**tRNA methyltransferase 2a (At3g21300), Arabidopsis thaliana**

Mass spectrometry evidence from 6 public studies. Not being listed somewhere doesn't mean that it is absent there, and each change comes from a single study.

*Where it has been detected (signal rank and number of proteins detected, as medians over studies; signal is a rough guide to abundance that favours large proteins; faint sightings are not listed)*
- seedling [no. 3400 of 6200 (2 studies, 3100 to 3800)]
- whole plant [no. 4900 of 7600 (2 studies, 3200 to 6600)]

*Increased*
- 24 h white light vs 0 h (etiolated) — whole seedlings of Arabidopsis thaliana Col-0 grown 3 days in the dark — 2.5× (n=3)
- carbon starvation vs control with carbon, in atg8 nine-gene mutant — Arabidopsis thaliana plants — 1.7× (n=4)

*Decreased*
- 150 mM NaCl for 2 days vs untreated, in Col-0 — seedlings of Arabidopsis thaliana Col-0 — 2.4× (n=3)
- 150 mM NaCl for 2 days vs untreated, in bes1-D — seedlings of Arabidopsis thaliana bes1-D mutant — 3.1× (n=3)
- nitrogen starvation vs control with nitrogen — Arabidopsis thaliana Col-0 plants — 4.6× (n=4)
- nitrogen starvation vs control with nitrogen, in atg5 knockout — Arabidopsis thaliana plants — 6.1× (n=4)
- nitrogen starvation vs control with nitrogen, in atg7 knockout — Arabidopsis thaliana plants — 25× (n=4)
- nitrogen starvation vs control with nitrogen, in atg8 nine-gene mutant — Arabidopsis thaliana plants — 27× (n=4)